Title: Acyl carrier protein (NDUFAB1), Sus scrofa [A0A287AAR5]

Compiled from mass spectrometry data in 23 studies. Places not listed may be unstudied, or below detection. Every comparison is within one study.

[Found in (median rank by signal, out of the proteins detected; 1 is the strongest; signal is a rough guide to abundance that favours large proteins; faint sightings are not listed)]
  sperm: #180 of 1800 (1 study)
  heart left ventricle: #210 of 2400 (2 studies, 180 to 250)
  longissimus dorsi muscle: #330 of 5100 (1 study)
  heart: #270 of 2400 (1 study)
  heart: #220 of 1400 (1 study)
  liver: #480 of 5600 (1 study)
  sperm: #340 of 1700 (1 study)
  right atrium: #600 of 5200 (1 study)
  skeletal muscle: #370 of 1900 (2 studies, 280 to 470)
  fermented sausage (Sus scrofa with Lactococcus lactis): #430 of 1900 (1 study)
  left atrium: #750 of 5200 (1 study)
  right ventricle: #820 of 5000 (1 study)
  left ventricle: #830 of 5000 (1 study)
  pancreas: #980 of 6900 (1 study)
  pancreatic ductal organoids: #1100 of 8300 (1 study)
  granulosa cells: #710 of 3100 (1 study)
  cerebral cortex: #1100 of 4600 (1 study)
  proximal colon: #1000 of 3500 (1 study)
  anterior pituitary cells: #1600 of 6400 (1 study)
  caudate nucleus: #1600 of 5100 (1 study)
  lung: #1500 of 4600 (1 study)
  ileum: #1400 of 3300 (1 study)
  stomach pylorus: #1400 of 3000 (1 study)
  airway leukocytes: #1300 of 2400 (1 study)
  lung upper lobe: #1500 of 2900 (1 study)
  endometrium: #2000 of 5100 (1 study)
  lung lower lobe: #1600 of 3200 (1 study)
  cecum: #1700 of 3500 (1 study)
  peripheral blood mononuclear cells: #1600 of 2800 (1 study)
  jejunum: #2000 of 3500 (1 study)
  distal colon: #2000 of 3200 (1 study)
  duodenum: #2200 of 3500 (1 study)
  lung: #3500 of 6100 (1 study)

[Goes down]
  6 months vs 0 months old, small-body Lijiang pigs [longissimus dorsi muscle of small-body Lijiang pigs]: 1.7× (n=3)
  Duchenne muscular dystrophy model (DMD exon 52 deletion) vs wild type [skeletal muscle (tibialis cranialis) of 3.5-month-old pigs]: 2.1× (n=3)